uvrC (UvrABC system protein C) in Staphylococcus aureus

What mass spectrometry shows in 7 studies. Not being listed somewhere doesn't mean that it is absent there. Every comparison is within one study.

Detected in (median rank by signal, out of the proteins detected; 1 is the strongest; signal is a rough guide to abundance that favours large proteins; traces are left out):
- cultured cells | #1100 of 1500 (3 studies, 920 to 1300)

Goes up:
- cells of Staphylococcus aureus USA300 LAC grown in TSB; 16 h vs 3 h of growth: 1.7-fold (n=4)
- Staphylococcus aureus JE2 (MRSA) cultures grown on agar; growth in milk vs growth on bovine serum: 2.4-fold (n=5)

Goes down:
- Staphylococcus aureus USA300 JE2 strains grown in Mueller-Hinton broth; monensin-resistant mutant 2 vs susceptible parent strain: 1.5-fold (n=2)
- Staphylococcus aureus USA300 JE2 strains grown in Mueller-Hinton broth; monensin-resistant mutant 4 vs susceptible parent strain: 1.5-fold (n=2)
- Staphylococcus aureus USA300 LAC wild-type cells grown in TSB; 500 µM 2,2-dipyridyl (6 h) vs untreated: quantified only in untreated (n=3)